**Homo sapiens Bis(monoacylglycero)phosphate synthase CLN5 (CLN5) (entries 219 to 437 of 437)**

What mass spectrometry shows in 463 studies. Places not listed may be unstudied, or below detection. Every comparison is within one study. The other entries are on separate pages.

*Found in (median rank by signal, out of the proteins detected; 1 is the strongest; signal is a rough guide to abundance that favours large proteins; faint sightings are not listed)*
- MV4-11 cells  #4600 of 7400 (3 studies, 4100 to 5900)
- SNU-C5 cells (Homo sapiens with Escherichia coli)  #5100 of 9100 (1 study)
- A375 cells  #4900 of 8100 (3 studies, 3500 to 5000)
- kidney tubulointerstitium  #4400 of 6800 (1 study)
- pericytes (Homo sapiens with Severe acute respiratory syndrome coronavirus 2)  #4400 of 6500 (1 study)
- U937 cells  #4300 of 6400 (1 study)
- cardiac organoids  #4400 of 6600 (1 study)
- A549 cells  #4900 of 8000 (6 studies, 4000 to 6000)
- SNU-C5 cells  #4900 of 8000 (1 study)
- ovarian tumor  #4700 of 7300 (3 studies, 3900 to 5200)
- pericytes (Homo sapiens with Human immunodeficiency virus 1 with Severe acute respiratory syndrome coronavirus 2)  #4400 of 6500 (1 study)
- bone marrow mesenchymal stem cells  #4600 of 7100 (1 study)
- cancer cell lines  #4600 of 6900 (2 studies, 4200 to 5000)
- fibroblasts (Homo sapiens with human cytomegalovirus)  #4500 of 6600 (1 study)
- urothelial cells  #4800 of 7500 (1 study)
- SH-SY5Y cells  #4800 of 7500 (9 studies, middle half 4300 to 5000)
- HEK293 Flp-In cells  #5100 of 8400 (1 study)
- SK-MEL-2 cells  #4500 of 6600 (1 study)
- KM12 cells  #4600 of 6700 (1 study)
- Calu-3 cells (Homo sapiens with Severe acute respiratory syndrome coronavirus 2)  #4800 of 7400 (1 study)
- HaCaT cells  #5300 of 9000 (2 studies, 5200 to 5400)
- LPS141 cells  #5100 of 8200 (1 study)
- PC-3 cells  #5100 of 7900 (2 studies, 4500 to 5700)
- induced pluripotent stem cells  #5100 of 8000 (7 studies, 4000 to 6500)
- giant cell tumor of bone cells  #4800 of 7000 (1 study)
- LNCaP AI cells  #4700 of 6700 (1 study)
- MDA-MB-468 cells  #6000 of 11000 (1 study)
- NCI-H660 cells  #5600 of 9500 (1 study)
- MIA PaCa-2 cells  #5400 of 8600 (1 study)
- MCF10A cells  #5000 of 7300 (4 studies, 3600 to 6200)
- DLD-1 cells  #5700 of 9300 (2 studies, 5500 to 5800)
- lung  #5800 of 9800 (2 studies, 4200 to 7400)
- glioma stem cells  #5500 of 8500 (2 studies, 4200 to 6700)
- A-498 cells  #5100 of 7400 (1 study)
- foreskin fibroblasts  #5600 of 9000 (1 study)
- cultured cancer cells  #5400 of 8300 (1 study)
- SK-MEL-147 cells  #5400 of 8000 (1 study)
- embryoid bodies  #5900 of 9500 (1 study)
- U2OS cells  #5600 of 8700 (3 studies, 4900 to 6900)
- NCI-H929 cells  #5600 of 8500 (1 study)
- HT-29 cells  #5800 of 9100 (3 studies, 5000 to 6000)
- SU.86.86 cells  #5400 of 7900 (1 study)
- medulloblastoma  #5500 of 8200 (1 study)
- medulloblastoma tumor  #5600 of 8300 (1 study)
- D283 Med cells  #6200 of 9600 (1 study)
- 1321N1 cells  #6700 of 11000 (1 study)
- Merkel cell carcinoma xenograft tumor (Homo sapiens with Mus musculus)  #6700 of 11000 (1 study)

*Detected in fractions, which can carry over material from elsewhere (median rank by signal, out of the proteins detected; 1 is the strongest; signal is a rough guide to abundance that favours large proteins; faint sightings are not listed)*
- HEK293T cells, lysosomes  #71 of 2700 (1 study)
- PANC-1 cells, culture medium  #110 of 1200 (1 study)
- MIA PaCa-2 cells, culture medium  #170 of 1100 (1 study)
- nasal epithelial cells, mucus  #340 of 4000 (1 study)
- bronchial epithelial cells, mucus  #470 of 4000 (1 study)
- A549 cells, late endosomes (Homo sapiens with Influenza A virus)  #680 of 7200 (1 study)
- RKO cells, culture medium  #390 of 2200 (1 study)
- colorectal cancer organoids, culture medium  #500 of 3700 (1 study)
- urine, extracellular vesicles  #460 of 2700 (3 studies, 380 to 490)
- mesenchymal stromal cells, extracellular vesicles  #430 of 2200 (1 study)
- SH-SY5Y cells, cell surface  #450 of 2300 (1 study)
- HEK293T cells, culture medium  #390 of 1600 (1 study)
- blood plasma, depleted of abundant proteins  #440 of 1600 (1 study)
- metastatic melanoma tissue, extracellular vesicles  #990 of 6000 (1 study)
- MDA-MB-231 cells, culture medium  #720 of 2800 (2 studies, 630 to 810)
- HUVEC, culture medium  #900 of 3100 (1 study)
- HEK293F cells, microsomes  #1000 of 3500 (1 study)
- ASC52telo cells, extracellular vesicles  #1000 of 3700 (1 study)
- LS1034 cells, culture medium  #1500 of 5700 (1 study)
- SW480 cells, culture medium  #1400 of 5100 (1 study)
- engineered vascular tissue, soluble extract  #1900 of 8100 (1 study)

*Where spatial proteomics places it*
- lysosome  U2OS cells, Flp-In 293 cells, MRC-5 cells, fibroblasts, HFFF2 cells, HEK293 cells, SGBS adipocytes, iNeurons, CFBE41o- cells, A549 cells

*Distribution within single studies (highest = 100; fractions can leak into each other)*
- biliary tract cancer cell lines 100, prostate cancer cell lines 92, central nervous system cancer cell lines 80, skin cancer cell lines 77, down to thyroid cancer cells 33
- HCC1419 cells 100, T47D cells 88, CAL-51 cells 62, MDA-MB-157 cells 39, down to BT-20 cells 30
- SUM185PE cells 100, HCC1937 cells 30, MDA-MB-453 cells 29, HCC1599 cells 28, down to BT-549 cells 20
- SH-4 cells 100, SK-MEL-1 cells 84, SK-MEL-3 cells 79, A375 cells 45, down to G-361 cells 26
- COG-LL-355h cells 100, TALL-104 cells 62, BE-13 cells 48, PEER cells 47, down to 697 cells 10
- TT cells 100, SU.86.86 cells 41, KYSE-270 cells 27, COR-L24 cells 4
- HEK293T cells 100, RPE1 cells 71, HCT116 cells 61, U2OS cells 22
- fractions of neural stem cells: cytosol 100, whole 85, nucleus 29
- fractions of HEK293T cells: SEC61b-positive ER membrane vesicles 100, microsomes 26, whole 14

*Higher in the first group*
- 22Rv1 prostate cancer cells vs benign RWPE-1 cells, both in MEM [human 22Rv1 prostate cancer cells vs human RWPE-1 benign prostate epithelial cells]: 3.1x (n=3)
- BRAF-inhibitor-resistant A375R vs parental A375, both DMSO-treated [BRAF-inhibitor-resistant human A375R melanoma cells selected with PLX4032 vs human A375 melanoma cells]: 1.5x (n=4)
- day 25 vs day 0 of differentiation [human cerebral organoids derived from stem cells]: 1.4x (n=4)
- day 70 vs day 0 of differentiation [human cerebral organoids derived from stem cells]: 1.8x (n=4)
- day 120 vs day 0 of differentiation [human cerebral organoids derived from stem cells]: 2.2x (n=4)
- wild-type anastellin (30 µM, 24 h) vs untreated [conditioned basal media from primary human coronary artery smooth muscle cells]: 2.3x (n=3)
- L37AY40A mutant anastellin (30 µM, 24 h) vs untreated [conditioned basal media from primary human coronary artery smooth muscle cells]: 1.9x (n=3)
- cortical organoids (IDMA medium) vs undifferentiated iPSCs [10-week cortical organoids differentiated from human induced pluripotent stem cells vs human induced pluripotent stem cells (UCLiOO017-A-1 line)]: quantified only in IDMA organoid (n=3)
- cortical organoids (BrainPhys medium) vs undifferentiated iPSCs [10-week cortical organoids differentiated from human induced pluripotent stem cells vs human induced pluripotent stem cells (UCLiOO017-A-1 line)]: quantified only in BrainPhys organoid (n=3)
- covalent PIN1 inhibitor CL41 vs DMSO [cultured human cells]: 1.3x (n=2)
- Torin plus ATR inhibitor vs Torin alone [cultured human cells (FamC set)]: 1.4x (n=4)
- Torin plus ATR inhibitor vs Torin alone [cultured human cells (FamB set)]: 1.3x (n=4)
- conversion into adipocyte-like cells vs non-converted fibroblasts [normal human dermal fibroblasts cultured in vitro]: 11x (n=6)
- 30 days of differentiation vs undifferentiated stem cells [human neocortex-derived neuroepithelial stem cell cultures]: 4.3x (n=3)
- 60 days of differentiation vs undifferentiated stem cells [human neocortex-derived neuroepithelial stem cell cultures]: 5.2x (n=3)
- 90 days of differentiation vs undifferentiated stem cells [human neocortex-derived neuroepithelial stem cell cultures]: 6.8x (n=3)
- 120 days of differentiation vs undifferentiated stem cells [human neocortex-derived neuroepithelial stem cell cultures]: 4.2x (n=2)
- embryoid body differentiation vs undifferentiated stem cells [embryoid bodies differentiated from human H9 embryonic stem cells vs human H9 embryonic stem cells]: 1.5x (n=3)
- embryoid body differentiation vs undifferentiated stem cells [embryoid bodies differentiated from human HS980 embryonic stem cells vs human HS980 embryonic stem cells]: 1.4x (n=3)
- cerebral amyloid angiopathy vs non-demented controls (Braak 0-3) [frontal cortex tissue homogenates from human donors]: 1.7x (n=5)
- 5 µM FRB44 vs untreated [patient-derived GNS166 glioma stem cells cultured as adherent neural stem cell cultures]: 2.3x (n=4)
- 5 µM FRB56 vs untreated [patient-derived GNS166 glioma stem cells cultured as adherent neural stem cell cultures]: 2x (n=4)
- TM9SF2 knockdown vs non-targeting shRNA control [human H460 lung cancer cells]: 1.8x (n=3)
- gefitinib-resistant HCC827/GR vs parental HCC827 [human HCC827 lung adenocarcinoma cells]: 1.7x (n=3)
- MG132 vs DMSO in cysteine-free medium [human HEK293T cells]: 2.2x (n=4)
- induced hepatocytes vs iPSCs, both control [induced hepatocytes differentiated from human iPSCs in culture vs human induced pluripotent stem cells]: 2x (n=5)
- Ngn2-induced neurons (18 days) vs hiPSCs [human hiPSC-derived Ngn2-induced neurons vs human hiPSCs]: 35x (n=2)
- differentiation time point 10 vs time point 1 [human iPSC-derived NGN2-induced glutamatergic neurons]: 4.1x (n=2)
- day 2 vs day 0 of neuronal differentiation [H9 human embryonic stem cells differentiating into induced neurons by NGN2 induction]: 1.7x (n=2)
- day 4 vs day 0 of neuronal differentiation [H9 human embryonic stem cells differentiating into induced neurons by NGN2 induction]: 3.4x (n=2)
- day 6 vs day 0 of neuronal differentiation [H9 human embryonic stem cells differentiating into induced neurons by NGN2 induction]: 3.5x (n=2)
- day 8 vs day 0 of neuronal differentiation [H9 human embryonic stem cells differentiating into induced neurons by NGN2 induction]: 3.3x (n=2); this study has 2 more such comparisons
- day 7 of neuronal induction vs undifferentiated iPSCs [human iPSC-derived cells carrying doxycycline-inducible NGN2, cultured feeder-free]: 2.4x (n=3)
- day 14 of neuronal induction vs undifferentiated iPSCs [human iPSC-derived cells carrying doxycycline-inducible NGN2, cultured feeder-free]: 2.5x (n=3)
- day 17 of differentiation vs day 0 [human induced pluripotent stem cells differentiated into keratinocytes in culture]: 2.4x (n=5)
- day 7 of neuronal differentiation vs undifferentiated iPSCs [human KOLF2.1J iPSCs differentiated into neurons in culture]: 2.3x (n=5)
- day 10 of neuronal differentiation vs undifferentiated iPSCs [human KOLF2.1J iPSCs differentiated into neurons in culture]: 2.6x (n=5)
- day 14 of neuronal differentiation vs undifferentiated iPSCs [human KOLF2.1J iPSCs differentiated into neurons in culture]: 2.4x (n=5)
- day 21 of neuronal differentiation vs undifferentiated iPSCs [human KOLF2.1J iPSCs differentiated into neurons in culture]: 2.9x (n=5)
- day 28 of neuronal differentiation vs undifferentiated iPSCs [human KOLF2.1J iPSCs differentiated into neurons in culture]: 3x (n=5)
- day 9 of differentiation vs day 0 iPSCs [human Ff-I01 iPSCs differentiated into hepatocyte-like cells in 2D culture]: 1.5x (n=3)
- day 11 of differentiation vs day 0 iPSCs [human Ff-I01 iPSCs differentiated into hepatocyte-like cells in 2D culture]: 2.8x (n=3)
- day 13 of differentiation vs day 0 iPSCs [human Ff-I01 iPSCs differentiated into hepatocyte-like cells in 2D culture]: 4.7x (n=3)
- day 17 of differentiation vs day 0 iPSCs [human Ff-I01 iPSCs differentiated into hepatocyte-like cells in 2D culture]: 11x (n=2)
- day 21 of differentiation vs day 0 iPSCs [human Ff-I01 iPSCs differentiated into hepatocyte-like cells in 2D culture]: 7.6x (n=3)
- apical-out suspension culture vs Matrigel culture, both in differentiation medium for 6 days [human jejunal enteroids derived from adult stem cells]: 1.8x (n=4)
- imatinib-resistant ImR vs parental K562, both drug-free [human K562 chronic myeloid leukemia cells and their imatinib-resistant derivative ImR]: 1.6x (n=4)
- hepatocellular carcinoma tumor vs adjacent non-tumorous liver [immune cell-depleted cell pellets (tumor, hepatocyte and stromal cells) from liver tissue of patients with hepatocellular carcinoma]: 2.1x (n=29)
- LNCaP prostate cancer cells vs benign RWPE-1 cells, both in MEM [human LNCaP prostate cancer cells vs human RWPE-1 benign prostate epithelial cells]: 10x (n=3)
- 10 nM R1881 vs ethanol vehicle [human LNCaP cells grown in charcoal-stripped serum medium]: 1.6x (n=3)
- TGF-β1 (10 days) vs untreated [human MCF10A cells]: 1.6x (n=2)
- palbociclib (7 days) vs DMSO, in serum-containing medium [human MDA-MB-231 breast cancer cells]: 1.6x (n=2)
- palbociclib (7 days) vs DMSO, serum-free medium for the last 24 h [human MDA-MB-231 breast cancer cells]: 2.2x (n=3)
- YKL-06-102 (24 h) vs DMSO [human MM.1S multiple myeloma cells]: 1.4x (n=2)
- E14 (1 µM, 18 h) vs DMSO [human MM.1S multiple myeloma cells]: 1.6x (n=4)
- ALKAL2 with lorlatinib vs ALKAL2 alone, 24 h [human NB1 neuroblastoma cells]: 1.3x (n=2)
- day 120 vs day 40 in hSYN1::dTomato+ neurons [hSYN1::dTomato-positive cells FACS-sorted from telencephalic organoids grown from human H9 dual reporter stem cells]: 1.4x (n=3)
- doxycycline-induced CDS2 knockout vs DMSO vehicle [human OMM2.5 uveal melanoma cells expressing Cas9 with a doxycycline-inducible CDS2 sgRNA]: 1.6x (n=3)
- RMC-7977 (24 h) vs DMSO [human PANC-1 pancreatic cancer cells]: 1.5x (n=3)
- RMC-7977 (168 h) vs DMSO [human PANC-1 pancreatic cancer cells]: 2.4x (n=3)
- 500 nM brequinar (7 days) vs DMSO [human PaTu-8902 pancreatic cancer cells]: 1.3x (n=3)
- 5 uM brequinar (7 days) vs DMSO [human PaTu-8902 pancreatic cancer cells]: 1.4x (n=3)
- 500 nM brequinar (24 h) vs DMSO [human PaTu-8988T pancreatic cancer cells]: 1.4x (n=3)
- 5 uM brequinar (24 h) vs DMSO [human PaTu-8988T pancreatic cancer cells]: 1.7x (n=3)
- PC3 prostate cancer cells vs benign RWPE-1 cells, both in MEM [human PC3 prostate cancer cells vs human RWPE-1 benign prostate epithelial cells]: 1.8x (n=3)
- IL-1β priming vs unprimed [conditioned medium of placenta-derived mesenchymal stromal cells from human donors]: 1.8x (n=3)
- day 3 vs day 0 of neuronal induction, 2D culture [human ReNcell neural stem cells differentiated into neurons]: 1.8x (n=2)
- palbociclib 6 days vs 2 days [human RPE1 cells arrested in G1 with palbociclib]: 1.6x (n=3)
- 10 µM TBBPA vs DMSO (8 days) [in vitro differentiated human SGBS adipocytes]: 1.5x (n=4)
- differentiated vs undifferentiated, wild type [human SH-SY5Y neuroblastoma cells]: 3.2x (n=3)
- FT671 vs DMSO, undifferentiated [human SH-SY5Y neuroblastoma cells]: 1.9x (n=3)
- retinoic acid in 10% FBS for 6 days vs undifferentiated [human SH-SY5Y neuroblastoma cells]: 1.8x (n=3)
- retinoic acid in 3% FBS for 6 days vs undifferentiated [human SH-SY5Y neuroblastoma cells]: 2.3x (n=3)
- differentiation for 10 days vs undifferentiated, wild type [human SH-SY5Y neuroblastoma cells]: 2x (n=3)
- abrocitinib 4 weeks vs before treatment, lesional skin [skin tape strips from adults with moderate-to-severe atopic dermatitis, abrocitinib arm]: 2.9x (n=11)
- PMA-differentiated M0 macrophages vs undifferentiated THP-1 monocytes [PMA-differentiated human THP-1 macrophages vs human THP-1 cells]: 4.7x (n=3)
- 2% DMSO vs N2B27 medium without DMSO [human naive pluripotent stem cells differentiated in 2D culture toward trophectoderm]: 3.4x
- DON vs untreated [human U937 promonocytic cells]: 1.4x (n=3)
- DON plus prostratin vs untreated [human U937 promonocytic cells]: 1.3x (n=3)
- Crohn's disease vs healthy controls [urine of human adults]: 1.7x (n=50)
- TA shRNA knockdown vs no knockdown, both with doxycycline for 9 days [human WaGa Merkel cell carcinoma cells]: 2x (n=3)
- GRASP55 knockout vs wild type [secreted proteins in culture medium of human WI-26 fibroblasts]: 2.1x (n=4)
- aging vs control [human WI-38 fibroblast cells]: 1.9x

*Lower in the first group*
- IFN-beta deltaS13 10x vs mock [human A549 lung epithelial cells carrying an ISG15-promoter Renilla reporter (AIR cells)]: 1.7x (n=3)
- SARS-CoV-2 infection (24 h) vs uninfected [human A549-ACE2 cells]: 1.3x (n=2)
- nsp15 K290A EndoU mutant vs wild-type SARS-CoV-2 (72 h) [human stem cell-derived lung alveolar type II epithelial cells]: 1.6x (n=3)
- LPS (24 h) vs untreated [differentiated polarized monolayers of human ARPE-19 cells]: 1.5x (n=3)
- osteogenic induction for 14 days vs growth medium (day 0), mock control cells [human ASC/TERT1 adipose-derived mesenchymal stem cells carrying an empty vector]: 1.7x (n=3)
- EBV infection (2 days) vs uninfected [primary B cells isolated from human peripheral blood and cultured]: 1.5x (n=3)
- EBV infection (7 days) vs uninfected [primary B cells isolated from human peripheral blood and cultured]: 1.9x (n=3)
- 3D culture vs 2D culture [human C3A hepatocellular carcinoma cells]: 1.7x (n=3)
- alpha variant SARS-CoV-2 (7 days) vs not infected [human Calu-3 lung adenocarcinoma cells]: 1.5x (n=3)
- 96 h after BCR stimulation vs before stimulation [primary chronic lymphocytic leukemia B cells from peripheral blood of patients, cultured ex vivo]: 2.7x (n=6)
- interferon gamma (600 ng/ml, 48 h) vs DMSO vehicle control [colorectal cancer patient-derived organoid cells expanded in culture]: 1.4x (n=3)
- CLN5 knockout vs wild type [human cultured cell line (HEK293T or HMC3)]: 6.4x (n=3)
- orthochromatic stage vs polychromatophilic stage [FACS-sorted erythroid cells from in vitro differentiation of human CD34+ hematopoietic stem and progenitor cells]: 3.7x (n=4)
- invasive carcinoma vs FOXJ1-negative epithelium [laser-microdissected epithelial cells from human fallopian tube lesions and high-grade serous carcinoma]: 1.8x (n=6)
- chloroquine vs untreated [human Hap1 cells]: 1.9x (n=2)
- chloroquine vs untreated, both DDI2 knockout [human Hap1 cells]: 2.3x (n=2)
- indisulam (24 h) vs DMSO [human HCT116 cells]: 2.3x (n=6)
- COX6B1 knockout vs wild type [human HEK293 cells]: 1.5x (n=3)
- LYSET knockout vs wild type [lysosomes purified from human HEK293T cells]: 27x (n=3)
- HNF4A SUMO consensus motif mutant (K365R, D367A) vs wild type, at day 9 [hepatic progenitor cells (day 9 of differentiation) derived from human embryonic stem cells]: quantified only in Day 9 WT (n=4)
- HNF4A DNA-binding domain deletion vs wild type, at day 16 [immature hepatocytes (day 16 of differentiation) derived from human embryonic stem cells]: 1.9x (n=4)
- MVA infection (12 h) vs mock-infected [human HFFF-TERT telomerase-immortalised foreskin fibroblasts]: 1.6x (n=2)
- MVA infection (18 h) vs mock-infected [human HFFF-TERT telomerase-immortalised foreskin fibroblasts]: 1.8x (n=2)
- MVA infection with cytosine arabinoside (18 h) vs mock-infected [human HFFF-TERT telomerase-immortalised foreskin fibroblasts]: 1.7x (n=2)
- iPSC 201B7 vs parental dermal fibroblasts [human induced pluripotent stem cells 201B7 vs human dermal fibroblasts HDF1388 in culture]: 1.8x (n=3)
- day 5 vs day 3 of doxycycline-induced NGN3 differentiation [human NGN3-inducible iPSC-derived neurons (NGN3m line) differentiated in culture]: quantified only in Day 3 (n=3)
- HSV-1 (MOI 1, 5 days) vs mock infection [human iPSC-derived (KOLF2.1J) neurons differentiated for 21 days]: 1.6x (n=3)
- day 4 of differentiation vs day 0 iPSCs [human Ff-I01 iPSCs differentiated into hepatocyte-like cells in 2D culture]: 1.5x (n=2)
- chronic BRAF-inhibitor resistant vs parental, both DMSO-treated [human K029A melanoma cells]: 1.5x (n=3)
- ATP6V1E1 knockdown vs non-targeting control [lysosomes isolated by Lyso-IP from human K562 CRISPRi cells (total lysosomal extract)]: 3.2x (n=3)
- doxycycline-induced expanded PABPN1 (Ala16) vs vehicle [cytosolic fraction of human MB135 myoblasts with inducible PABPN1 Ala16]: 2.3x (n=3)
- long-term estrogen-deprived (LTED) vs parental, both serum-starved and unstimulated [human MCF7 breast cancer cells]: 2x (n=3)
- tamoxifen-resistant (TAMR) vs parental, both serum-starved and unstimulated [human MCF7 breast cancer cells]: 1.6x (n=3)
- wild-type FLI1 overexpression vs empty vector [human MEG-01 megakaryoblastic cells]: 1.6x (n=4)
- JPH203 plus MK-2206 vs JPH203 alone [human MIA PaCa-2 pancreatic cancer cells]: 1.3x (n=3)
- 100 nM crenolanib vs DMSO control [human MOLM-14 acute myeloid leukemia cells]: 1.8x (n=3)
- crenolanib plus HPI-1 combination vs DMSO control [human MOLM-14 acute myeloid leukemia cells]: 1.4x (n=3)
- day 10 vs day 1 of differentiation, without IGF1 [primary human myotubes differentiated in culture from skeletal muscle myoblasts in serum-free medium]: 1.6x (n=4)
- MVA infection (4 h) vs mock-infected (4 h) [PMA-differentiated human THP-1 macrophages]: 1.5x (n=2)
- MVA infection (12 h) vs mock-infected (12 h) [PMA-differentiated human THP-1 macrophages]: 2.6x (n=2)
- MVA infection with cytosine arabinoside (12 h) vs mock-infected (12 h) [PMA-differentiated human THP-1 macrophages]: 2.5x (n=2)
- heat-inactivated MVA (12 h) vs mock-infected (12 h) [PMA-differentiated human THP-1 macrophages]: 1.4x (n=2)
- H2O2 (60 min) vs untreated [chromatin fraction of human U2OS cells]: 4.1x (n=4)
- CKD stage 5 vs healthy controls [urine of adult people]: 3.9x (n=6)
- CKD stage 5 vs CKD stage 1 [urine of adult people]: 3.2x (n=9)

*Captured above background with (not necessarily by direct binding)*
- nanoparticle set B enrichment vs no nanoparticles [human cerebrospinal fluid peptides in the flow-through of mixed-mode anion exchange glycopeptide enrichment]: 6.6x (n=2)
- RNase H digestion of 28S rRNA vs no RNase H [UV-crosslinked human HCT116 cells, RNA-crosslinked proteins released by targeted RNase H digestion]: 2.1x (n=5)
- N3pSof probe (100 µM) vs DMSO [probe-labelled protein enrichments from human HEK293T cells]: 3.8x (n=4)
- N3pSof probe (200 µM) vs DMSO [probe-labelled protein enrichments from human HEK293T cells]: 10x (n=4)
- proN6pA probe (100 µM) vs DMSO [probe-labelled protein enrichments from human HEK293T cells]: 23x (n=4)
- 3D spheres enriched for cancer stem cells vs adherent 2D culture [primary high-grade serous ovarian cancer cells derived from patient ascites and cultured ex vivo]: 2.3x (n=10)

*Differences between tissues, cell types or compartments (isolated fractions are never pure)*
- late vs early endosomes, infected without amphotericin B [Homo sapiens A549 cells]: 6.4x higher (n=3)
- blood outgrowth endothelial cells vs umbilical vein endothelial cells, both untreated [Homo sapiens]: 1.6x higher (n=3)
- cancer-associated fibroblasts vs cancer cell lines [Homo sapiens]: 3.5x higher (n=3)
- nuclear fraction vs cytoplasmic fraction [Homo sapiens HEK293F cells]: quantified only in cytoplasm input (n=4)
- HLE cells vs PH5CH hepatocytes [Homo sapiens]: 3.6x lower (n=3)
- nucleus vs whole cell input [human neural stem cells]: 2.6x lower (n=4)
- nucleus vs cytosol [human neural stem cells]: 3.1x lower (n=4)